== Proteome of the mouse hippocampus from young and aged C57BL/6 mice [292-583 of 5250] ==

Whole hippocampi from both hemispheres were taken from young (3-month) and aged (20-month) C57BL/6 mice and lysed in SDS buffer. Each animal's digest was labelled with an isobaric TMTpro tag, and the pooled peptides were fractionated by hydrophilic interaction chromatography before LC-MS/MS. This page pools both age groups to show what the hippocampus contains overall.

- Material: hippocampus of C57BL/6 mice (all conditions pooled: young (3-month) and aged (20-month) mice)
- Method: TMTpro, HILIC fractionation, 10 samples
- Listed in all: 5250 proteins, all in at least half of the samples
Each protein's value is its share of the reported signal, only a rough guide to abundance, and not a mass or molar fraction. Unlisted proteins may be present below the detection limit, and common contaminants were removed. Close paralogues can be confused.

- Pcdh1, Protocadherin 1 [Q8CFX3]: 630 ppm
- Arpc2, Actin-related protein 2/3 complex subunit 2 [Q9CVB6]: 620 ppm
- Tln1, Talin-1 [P26039]: 620 ppm
- Arfgap1, ADP-ribosylation factor GTPase-activating protein 1 [Q9EPJ9]: 620 ppm
- Tomm70, Mitochondrial import receptor subunit TOM70 [Q9CZW5]: 620 ppm
- Clip2, CAP-Gly domain-containing linker protein 2 [Q9Z0H8]: 620 ppm
- Sbf1, Myotubularin-related protein 5 [Q6ZPE2]: 620 ppm
- Ywhab, 14-3-3 protein beta/alpha [Q9CQV8]: 620 ppm
- Rab1b, Ras-related protein Rab-1B [Q9D1G1]: 620 ppm
- Slc12a2, Solute carrier family 12 member 2 [P55012]: 620 ppm
- Syn2, Synapsin-2 [Q64332]: 620 ppm
- Septin11, Septin-11 [Q8C1B7]: 620 ppm
- Ppid, Peptidyl-prolyl cis-trans isomerase D [Q9CR16]: 620 ppm
- Psat1, Phosphoserine aminotransferase [Q99K85]: 610 ppm
- Ywhaq, 14-3-3 protein theta [P68254]: 610 ppm
- Pitpna, Phosphatidylinositol transfer protein alpha isoform [P53810]: 610 ppm
- Eps15l1, Epidermal growth factor receptor substrate 15-like 1 [Q60902]: 610 ppm
- Septin9, Septin-9 [Q80UG5]: 610 ppm
- Dctn2, Dynactin subunit 2 [Q99KJ8]: 610 ppm
- Iqsec1, IQ motif and SEC7 domain-containing protein 1 [Q8R0S2]: 600 ppm
- Dlat, Dihydrolipoyllysine-residue acetyltransferase component of pyruvate dehydrogenase complex, mitochondrial [Q8BMF4]: 600 ppm
- Pygm, Glycogen phosphorylase, muscle form [Q9WUB3]: 600 ppm
- Sipa1l1, Signal-induced proliferation-associated 1-like protein 1 [Q8C0T5]: 600 ppm
- Lrrc7, Leucine-rich repeat-containing protein 7 [Q80TE7]: 600 ppm
- Myo6, Unconventional myosin-VI [Q64331]: 600 ppm
- Unc13a, Protein unc-13 homolog A [Q4KUS2]: 600 ppm
- Lmnb1, Lamin-B1 [P14733]: 600 ppm
- Cltb, Clathrin light chain B [Q6IRU5]: 590 ppm
- Vsnl1, Visinin-like protein 1 [P62761]: 590 ppm
- Tpp2, Tripeptidyl-peptidase 2 [Q64514]: 590 ppm
- Pcca, Propionyl-CoA carboxylase alpha chain, mitochondrial [Q91ZA3]: 590 ppm
- Shank1, SH3 and multiple ankyrin repeat domains protein 1 [D3YZU1]: 590 ppm
- Palm, Paralemmin-1 [Q9Z0P4]: 590 ppm
- Akap5, A-kinase anchor protein 5 [D3YVF0]: 590 ppm
- Ppp3r1, Calcineurin subunit B type 1 [Q63810]: 590 ppm
- Dbn1, Drebrin [Q9QXS6]: 580 ppm
- Ubr4, E3 ubiquitin-protein ligase UBR4 [A2AN08]: 580 ppm
- Ddx1, ATP-dependent RNA helicase DDX1 [Q91VR5]: 580 ppm
- Pdia4, Protein disulfide-isomerase A4 [P08003]: 580 ppm
- Acot7, Cytosolic acyl coenzyme A thioester hydrolase [Q91V12]: 580 ppm
- Cap1, Adenylyl cyclase-associated protein 1 [P40124]: 580 ppm
- Wdr7, WD repeat-containing protein 7 [Q920I9]: 580 ppm
- Myh14, Myosin-14 [Q6URW6]: 580 ppm
- Mapre2, Microtubule-associated protein RP/EB family member 2 [Q8R001]: 580 ppm
- Prkce, Protein kinase C epsilon type [P16054]: 580 ppm
- Alb, Albumin [P07724]: 580 ppm
- Uqcrfs1, Cytochrome b-c1 complex subunit Rieske, mitochondrial [Q9CR68]: 580 ppm
- Slc12a5, Solute carrier family 12 member 5 [Q91V14]: 580 ppm
- Pip5k1c, Phosphatidylinositol 4-phosphate 5-kinase type-1 gamma [O70161]: 580 ppm
- Ran, GTP-binding nuclear protein Ran [P62827]: 570 ppm
- Pde2a, cGMP-dependent 3',5'-cyclic phosphodiesterase [Q922S4]: 570 ppm
- Nrxn1, Neurexin-1 [Q9CS84]: 570 ppm
- Ca2, Carbonic anhydrase 2 [P00920]: 570 ppm
- Hnrnpm, Heterogeneous nuclear ribonucleoprotein M [Q9D0E1]: 570 ppm
- Bcan, Brevican core protein [Q61361]: 570 ppm
- Psmd1, 26S proteasome non-ATPase regulatory subunit 1 [Q3TXS7]: 570 ppm
- Sod2, Superoxide dismutase [Mn], mitochondrial [P09671]: 570 ppm
- Alcam, CD166 antigen [Q61490]: 570 ppm
- Shank3, SH3 and multiple ankyrin repeat domains protein 3 [Q4ACU6]: 570 ppm
- Hp1bp3, Heterochromatin protein 1-binding protein 3 [Q3TEA8]: 570 ppm
- Ncdn, Neurochondrin [Q9Z0E0]: 570 ppm
- Nos1, Nitric oxide synthase 1 [Q9Z0J4]: 570 ppm
- Gnai2, Guanine nucleotide-binding protein G(i) subunit alpha-2 [P08752]: 570 ppm
- Eef1g, Elongation factor 1-gamma [Q9D8N0]: 570 ppm
- Matr3, Matrin-3 [Q8K310]: 570 ppm
- Prep, Prolyl endopeptidase [Q9QUR6]: 560 ppm
- Tcp1, T-complex protein 1 subunit alpha [P11983]: 560 ppm
- Cdc42bpb, Serine/threonine-protein kinase MRCK beta [Q7TT50]: 560 ppm
- Ppp2r2a, Serine/threonine-protein phosphatase 2A 55 kDa regulatory subunit B alpha isoform [Q6P1F6]: 560 ppm
- Gria1, Glutamate receptor [Q7TNB5]: 560 ppm
- Hnrnpa3, Heterogeneous nuclear ribonucleoprotein A3 [Q8BG05]: 560 ppm
- Gripap1, GRIP1-associated protein 1 [Q8VD04]: 560 ppm
- Trio, Triple functional domain protein [Q0KL02]: 560 ppm
- Eif2s2, Eukaryotic translation initiation factor 2 subunit 2 [Q99L45]: 560 ppm
- Thop1, Thimet oligopeptidase [Q8C1A5]: 560 ppm
- Snrnp200, U5 small nuclear ribonucleoprotein 200 kDa helicase [Q6P4T2]: 550 ppm
- Gphn, Gephyrin [Q8BUV3]: 550 ppm
- Prpf8, Pre-mRNA-processing-splicing factor 8 [Q99PV0]: 550 ppm
- L1cam, Neural cell adhesion molecule L1 [P11627]: 550 ppm
- Hnrnpk, Heterogeneous nuclear ribonucleoprotein K [P61979]: 550 ppm
- Nudc, Nuclear migration protein nudC [O35685]: 550 ppm
- Prrc2c, Protein PRRC2C [Q3TLH4]: 550 ppm
- Abr, Active breakpoint cluster region-related protein [Q5SSL4]: 550 ppm
- Pfkp, ATP-dependent 6-phosphofructokinase, platelet type [Q9WUA3]: 550 ppm
- Prkcb, Protein kinase C beta type [P68404]: 550 ppm
- Ywhag, 14-3-3 protein gamma [P61982]: 550 ppm
- P4hb, Protein disulfide-isomerase [P09103]: 550 ppm
- Sorbs2, Sorbin and SH3 domain-containing protein 2 [Q3UTJ2]: 550 ppm
- Add3, Gamma-adducin [Q9QYB5]: 540 ppm
- Ehd3, EH domain-containing protein 3 [Q9QXY6]: 540 ppm
- Ptprd, Receptor-type tyrosine-protein phosphatase delta [Q64487]: 540 ppm
- Aldh7a1, Alpha-aminoadipic semialdehyde dehydrogenase [Q9DBF1]: 540 ppm
- Arhgdia, Rho GDP-dissociation inhibitor 1 [Q99PT1]: 540 ppm
- Tnks1bp1, 182 kDa tankyrase-1-binding protein [P58871]: 540 ppm
- Ppfia2, Liprin-alpha-2 [Q8BSS9]: 540 ppm
- Plppr4, Phospholipid phosphatase-related protein type 4 [Q7TME0]: 540 ppm
- Samm50, Sorting and assembly machinery component 50 homolog [Q8BGH2]: 540 ppm
- Hdlbp, Vigilin [Q8VDJ3]: 540 ppm
- Nptn, Neuroplastin [P97300]: 540 ppm
- Eif4b, Eukaryotic translation initiation factor 4B [Q8BGD9]: 530 ppm
- Prdx2, Peroxiredoxin-2 [Q61171]: 530 ppm
- Ogdh, 2-oxoglutarate dehydrogenase complex component E1 [Q60597]: 530 ppm
- Acly, ATP-citrate synthase [Q3V117]: 530 ppm
- Trim2, Tripartite motif-containing protein 2 [Q9ESN6]: 530 ppm
- Snap47, Synaptosomal-associated protein 47 [Q8R570]: 530 ppm
- Prdx5, Peroxiredoxin-5, mitochondrial [P99029]: 530 ppm
- Ogdhl, 2-oxoglutarate dehydrogenase-like, mitochondrial [B2RXT3]: 530 ppm
- Atp5f1d, ATP synthase F(1) complex subunit delta, mitochondrial [Q9D3D9]: 530 ppm
- Sgip1, SH3-containing GRB2-like protein 3-interacting protein 1 [Q8VD37]: 530 ppm
- Camsap2, Calmodulin-regulated spectrin-associated protein 2 [Q8C1B1]: 530 ppm
- Atp6v1h, V-type proton ATPase subunit H [Q8BVE3]: 520 ppm
- Ncam2, Neural cell adhesion molecule 2 [O35136]: 520 ppm
- Kif1a, Kinesin-like protein [G3UW47]: 520 ppm
- Dock4, Dedicator of cytokinesis protein 4 [P59764]: 520 ppm
- Rph3a, Rabphilin-3A [P47708]: 520 ppm
- Cttnbp2, Cortactin-binding protein 2 [B9EJA2]: 520 ppm
- Prdx6, Peroxiredoxin-6 [O08709]: 520 ppm
- Hist2h2aa1, Histone H2A type 2-A [Q6GSS7]: 520 ppm
- Myo1d, Unconventional myosin-Id [Q5SYD0]: 520 ppm
- Grin2b, Glutamate receptor ionotropic, NMDA 2B [Q01097]: 520 ppm
- Gdi1, Rab GDP dissociation inhibitor alpha [P50396]: 520 ppm
- Strap, Serine-threonine kinase receptor-associated protein [Q9Z1Z2]: 510 ppm
- Pip4k2b, Phosphatidylinositol 5-phosphate 4-kinase type-2 beta [Q80XI4]: 510 ppm
- Pafah1b1, Platelet-activating factor acetylhydrolase IB subunit beta [P63005]: 510 ppm
- Ppp2r1a, Serine/threonine-protein phosphatase 2A 65 kDa regulatory subunit A alpha isoform [Q76MZ3]: 510 ppm
- Sugt1, Protein SGT1 homolog [Q9CX34]: 510 ppm
- Csde1, Cold shock domain-containing protein E1 [Q91W50]: 510 ppm
- Iars1, Isoleucine--tRNA ligase, cytoplasmic [Q8BU30]: 510 ppm
- Mog, Myelin-oligodendrocyte glycoprotein [Q61885]: 510 ppm
- Tjp1, Tight junction protein 1 [P39447]: 510 ppm
- Rapgef2, Rap guanine nucleotide exchange factor 2 [Q8CHG7]: 510 ppm
- Nme2, Nucleoside diphosphate kinase B [Q01768]: 510 ppm
- Kif5b, Kinesin-1 heavy chain [Q61768]: 510 ppm
- Ppp1r9a, Neurabin-1 [Q7TN74]: 510 ppm
- Anxa5, Annexin A5 [P48036]: 510 ppm
- Dlgap1, Disks large-associated protein 1 [Q9D415]: 500 ppm
- Scn2a, Sodium channel protein type 2 subunit alpha [B1AWN6]: 500 ppm
- Pak1, Serine/threonine-protein kinase PAK 1 [O88643]: 500 ppm
- Klc1, Kinesin light chain 1 [O88447]: 500 ppm
- Cpne6, Copine-6 [Q9Z140]: 500 ppm
- Msn, Moesin [P26041]: 500 ppm
- Tufm, Elongation factor Tu, mitochondrial [Q8BFR5]: 500 ppm
- Huwe1, E3 ubiquitin-protein ligase HUWE1 [Q7TMY8]: 500 ppm
- Phf24, PHD finger protein 24 [Q80TL4]: 500 ppm
- Ndufs3, NADH dehydrogenase [ubiquinone] iron-sulfur protein 3, mitochondrial [Q9DCT2]: 500 ppm
- Arpc5, Actin-related protein 2/3 complex subunit 5 [Q9CPW4]: 500 ppm
- Gnaq, Guanine nucleotide-binding protein G(q) subunit alpha [P21279]: 490 ppm
- Hyou1, Hypoxia up-regulated protein 1 [Q9JKR6]: 490 ppm
- Lamb2, Laminin subunit beta-2 [Q61292]: 490 ppm
- Ahcy, Adenosylhomocysteinase [P50247]: 490 ppm
- Pzp, Pregnancy zone protein [Q61838]: 490 ppm
- Agap2, Arf-GAP with GTPase, ANK repeat and PH domain-containing protein 2 [Q3UHD9]: 490 ppm
- Rpn1, Dolichyl-diphosphooligosaccharide--protein glycosyltransferase subunit 1 [Q91YQ5]: 490 ppm
- Cdh2, Cadherin-2 [P15116]: 490 ppm
- Cct4, T-complex protein 1 subunit delta [P80315]: 490 ppm
- Snd1, Staphylococcal nuclease domain-containing protein 1 [Q78PY7]: 490 ppm
- Rap1gds1, Rap1 GTPase-GDP dissociation stimulator 1 [E9Q912]: 490 ppm
- Iars2, Isoleucine--tRNA ligase, mitochondrial [Q8BIJ6]: 490 ppm
- Nherf1, Na(+)/H(+) exchange regulatory cofactor NHE-RF1 [P70441]: 490 ppm
- Lap3, Cytosol aminopeptidase [Q9CPY7]: 490 ppm
- Wipf3, WAS/WASL-interacting protein family member 3 [P0C7L0]: 480 ppm
- Hspa2, Heat shock-related 70 kDa protein 2 [P17156]: 480 ppm
- Dnm3, Dynamin-3 [Q8BZ98]: 480 ppm
- Tf, Serotransferrin [Q921I1]: 480 ppm
- Ptprs, Receptor-type tyrosine-protein phosphatase S [B0V2N1]: 480 ppm
- Ass1, Argininosuccinate synthase [P16460]: 480 ppm
- Mapre3, Microtubule-associated protein RP/EB family member 3 [Q6PER3]: 480 ppm
- Lamc1, Laminin subunit gamma-1 [P02468]: 480 ppm
- Psmd3, 26S proteasome non-ATPase regulatory subunit 3 [P14685]: 480 ppm
- H3c2/H3c1, Histone H3.2 [P84228]: 480 ppm
- Ola1, Obg-like ATPase 1 [Q9CZ30]: 480 ppm
- Ktn1, Kinectin [A0A087WS23]: 480 ppm
- Lonp1, Lon protease homolog, mitochondrial [Q8CGK3]: 480 ppm
- H4c1, Histone H4 [P62806]: 480 ppm
- Idh1, Isocitrate dehydrogenase [NADP] cytoplasmic [O88844]: 480 ppm
- Capza2, F-actin-capping protein subunit alpha-2 [P47754]: 480 ppm
- Adam22, Disintegrin and metalloproteinase domain-containing protein 22 [Q9R1V6]: 480 ppm
- Rtcb, RNA-splicing ligase RtcB homolog [Q99LF4]: 480 ppm
- Atp6v1e1, V-type proton ATPase subunit E 1 [P50518]: 480 ppm
- Ddah1, N(G),N(G)-dimethylarginine dimethylaminohydrolase 1 [Q9CWS0]: 480 ppm
- Srrm2, Serine/arginine repetitive matrix protein 2 [Q8BTI8]: 480 ppm
- Syncrip, Heterogeneous nuclear ribonucleoprotein Q [Q7TMK9]: 470 ppm
- Klc2, Kinesin light chain 2 [O88448]: 470 ppm
- Sirpa, Tyrosine-protein phosphatase non-receptor type substrate 1 [P97797]: 470 ppm
- Mtor, Serine/threonine-protein kinase mTOR [Q9JLN9]: 470 ppm
- Ddx5, Probable ATP-dependent RNA helicase DDX5 [Q61656]: 470 ppm
- Sdhb, Succinate dehydrogenase [ubiquinone] iron-sulfur subunit, mitochondrial [Q9CQA3]: 470 ppm
- Hnrnpl, Heterogeneous nuclear ribonucleoprotein L [Q8R081]: 470 ppm
- Opcml, Opioid binding protein/cell adhesion molecule-like [G5E8G3]: 470 ppm
- Phgdh, D-3-phosphoglycerate dehydrogenase [Q61753]: 470 ppm
- Sod1, Superoxide dismutase [Cu-Zn] [P08228]: 470 ppm
- Atp2b4, Plasma membrane calcium-transporting ATPase 4 [Q6Q477]: 470 ppm
- Erc1, ELKS/Rab6-interacting/CAST family member 1 [Q99MI1]: 470 ppm
- Atp5po, ATP synthase peripheral stalk subunit OSCP, mitochondrial [Q9DB20]: 470 ppm
- Madd, MAP kinase-activating death domain protein [Q80U28]: 470 ppm
- Ndrg2, Protein NDRG2 [Q9QYG0]: 470 ppm
- Plxna1, Plexin-A1 [P70206]: 470 ppm
- Sars1, Serine--tRNA ligase, cytoplasmic [P26638]: 470 ppm
- Kif2a, Kinesin-like protein KIF2A [P28740]: 470 ppm
- Mical3, [F-actin]-monooxygenase MICAL3 [Q8CJ19]: 460 ppm
- Actr3, Actin-related protein 3 [Q99JY9]: 460 ppm
- Eif4h, Eukaryotic translation initiation factor 4H [Q9WUK2]: 460 ppm
- Uchl1, Ubiquitin carboxyl-terminal hydrolase isozyme L1 [Q9R0P9]: 460 ppm
- Vps50, Syndetin [Q8CI71]: 460 ppm
- Rdx, Radixin [P26043]: 460 ppm
- Rims1, Regulating synaptic membrane exocytosis protein 1 [Q99NE5]: 460 ppm
- Slk, STE20-like serine/threonine-protein kinase [O54988]: 460 ppm
- Slc1a2, Excitatory amino acid transporter 2 [P43006]: 460 ppm
- Rab6a, Ras-related protein Rab-6A [P35279]: 460 ppm
- Etl4, Enhancer trap locus 4 [D3Z781]: 460 ppm
- Hnrnpc, Heterogeneous nuclear ribonucleoproteins C1/C2 [Q9Z204]: 460 ppm
- Slc8a2, Sodium/calcium exchanger 2 [Q8K596]: 460 ppm
- Igsf8, Immunoglobulin superfamily member 8 [Q8R366]: 450 ppm
- Cct5, T-complex protein 1 subunit epsilon [P80316]: 450 ppm
- Acad9, Complex I assembly factor ACAD9, mitochondrial [Q8JZN5]: 450 ppm
- Rapgef4, Rap guanine nucleotide exchange factor 4 [Q9EQZ6]: 450 ppm
- Cnksr2, Connector enhancer of kinase suppressor of ras 2 [Q80YA9]: 450 ppm
- Khsrp, Far upstream element-binding protein 2 [Q3U0V1]: 450 ppm
- Tars1, Threonine--tRNA ligase 1, cytoplasmic [Q9D0R2]: 450 ppm
- Ddx3x/D1Pas1, ATP-dependent RNA helicase DDX3X [Q62167]: 450 ppm
- Hip1r, Huntingtin-interacting protein 1-related protein [Q9JKY5]: 450 ppm
- Ide, Insulin-degrading enzyme [Q9JHR7]: 450 ppm
- Mapk1, Mitogen-activated protein kinase 1 [P63085]: 450 ppm
- Camk4, Calcium/calmodulin-dependent protein kinase type IV [P08414]: 450 ppm
- Krt8, Keratin, type II cytoskeletal 8 [P11679]: 450 ppm
- Rabep1, Rab GTPase-binding effector protein 1 [O35551]: 450 ppm
- Cct3, T-complex protein 1 subunit gamma [P80318]: 450 ppm
- Slc1a3, Excitatory amino acid transporter 1 [P56564]: 450 ppm
- Ap2a1, AP-2 complex subunit alpha-1 [P17426]: 440 ppm
- Suclg1, Succinate--CoA ligase [ADP/GDP-forming] subunit alpha, mitochondrial [Q9WUM5]: 440 ppm
- Tmod2, Tropomodulin-2 [Q9JKK7]: 440 ppm
- Nt5dc3, 5'-nucleotidase domain-containing protein 3 [Q3UHB1]: 440 ppm
- Atp5if1, ATPase inhibitor, mitochondrial [O35143]: 440 ppm
- Lgi1, Leucine-rich glioma-inactivated protein 1 [Q9JIA1]: 440 ppm
- Cul3, Cullin-3 [Q9JLV5]: 440 ppm
- Ndufs2, NADH dehydrogenase [ubiquinone] iron-sulfur protein 2, mitochondrial [Q91WD5]: 440 ppm
- Usp7, Ubiquitin carboxyl-terminal hydrolase 7 [Q6A4J8]: 440 ppm
- Safb, Scaffold attachment factor B1 [D3YXK2]: 440 ppm
- Kiaa0513, Uncharacterized protein KIAA0513 [Q8R0A7]: 440 ppm
- Atp6v0d1, V-type proton ATPase subunit d 1 [P51863]: 440 ppm
- Upf1, Regulator of nonsense transcripts 1 [Q9EPU0]: 440 ppm
- Slc4a10, Sodium-driven chloride bicarbonate exchanger [Q5DTL9]: 440 ppm
- Nebl, LIM zinc-binding domain-containing Nebulette [Q9DC07]: 440 ppm
- Cbr1, Carbonyl reductase [NADPH] 1 [P48758]: 440 ppm
- Ppp1r7, Protein phosphatase 1 regulatory subunit 7 [Q3UM45]: 440 ppm
- Abat, 4-aminobutyrate aminotransferase, mitochondrial [P61922]: 440 ppm
- Maob, Amine oxidase [flavin-containing] B [Q8BW75]: 440 ppm
- Capzb, F-actin-capping protein subunit beta [P47757]: 430 ppm
- Idh2, Isocitrate dehydrogenase [NADP], mitochondrial [P54071]: 430 ppm
- Cacna1e, Voltage-dependent R-type calcium channel subunit alpha-1E [Q61290]: 430 ppm
- Cpe, Carboxypeptidase E [Q00493]: 430 ppm
- Adh5, Alcohol dehydrogenase class-3 [P28474]: 430 ppm
- Phb2, Prohibitin-2 [O35129]: 430 ppm
- Pls3, Plastin-3 [Q99K51]: 430 ppm
- Rps3, Small ribosomal subunit protein uS3 [P62908]: 430 ppm
- Bcas1, Brain enriched myelin associated protein 1 [F7BNZ5]: 430 ppm
- Ilf3, Interleukin enhancer-binding factor 3 [Q9Z1X4]: 430 ppm
- Gspt1, Eukaryotic peptide chain release factor GTP-binding subunit ERF3A [Q8R050]: 430 ppm
- Dnaja1, DnaJ homolog subfamily A member 1 [P63037]: 430 ppm
- Cct2, T-complex protein 1 subunit beta [P80314]: 430 ppm
- Nrxn3, Neurexin-3 [Q6P9K9]: 430 ppm
- Fkbp4, Peptidyl-prolyl cis-trans isomerase FKBP4 [P30416]: 430 ppm
- Dync1li1, Cytoplasmic dynein 1 light intermediate chain 1 [Q8R1Q8]: 430 ppm
- Hpca, Neuron-specific calcium-binding protein hippocalcin [P84075]: 430 ppm
- Uggt1, UDP-glucose:glycoprotein glucosyltransferase 1 [Q6P5E4]: 420 ppm
- Gars1, Glycine--tRNA ligase [Q9CZD3]: 420 ppm
- Ndufv2, NADH dehydrogenase [ubiquinone] flavoprotein 2, mitochondrial [Q9D6J6]: 420 ppm
- Ermn, Ermin [Q5EBJ4]: 420 ppm
- Exoc4, Exocyst complex component 4 [O35382]: 420 ppm
- Cep170, Centrosomal protein of 170 kDa [H7BX26]: 420 ppm
- Lsamp, Limbic system-associated membrane protein [Q8BLK3]: 420 ppm
- Tpm3, Tropomyosin alpha-3 chain [P21107]: 420 ppm
- Nars1, Asparagine--tRNA ligase, cytoplasmic [Q8BP47]: 420 ppm
- Sorbs1, Sorbin and SH3 domain-containing protein 1 [Q62417]: 420 ppm
- Adcy9, Adenylate cyclase type 9 [P51830]: 420 ppm
- Dync1i1, Cytoplasmic dynein 1 intermediate chain 1 [O88485]: 420 ppm
- Ppib, Peptidyl-prolyl cis-trans isomerase B [P24369]: 420 ppm
- Gabra1, Gamma-aminobutyric acid receptor subunit alpha-1 [P62812]: 420 ppm
- Ptpn23, Tyrosine-protein phosphatase non-receptor type 23 [Q6PB44]: 420 ppm
- Ndufa10, NADH dehydrogenase [ubiquinone] 1 alpha subcomplex subunit 10, mitochondrial [Q99LC3]: 420 ppm
- Pgm2l1, Glucose 1,6-bisphosphate synthase [Q8CAA7]: 420 ppm
- Tenm4, Teneurin-4 [Q3UHK6]: 420 ppm
- Rbmxl1, RNA binding motif protein, X-linked-like-1 [Q91VM5]: 420 ppm
- Pfkl, ATP-dependent 6-phosphofructokinase, liver type [P12382]: 420 ppm
- Pabpc1, Polyadenylate-binding protein 1 [P29341]: 420 ppm
- Psmd2, 26S proteasome non-ATPase regulatory subunit 2 [Q8VDM4]: 420 ppm
- Trim28, Transcription intermediary factor 1-beta [Q62318]: 420 ppm
- Rnpep, Aminopeptidase B [Q8VCT3]: 420 ppm
- Dpysl5, Dihydropyrimidinase-related protein 5 [Q9EQF6]: 410 ppm
- Sec31a, Protein transport protein Sec31A [Q3UPL0]: 410 ppm
- Vps35, Vacuolar protein sorting-associated protein 35 [Q9EQH3]: 410 ppm
- Cct7, T-complex protein 1 subunit eta [P80313]: 410 ppm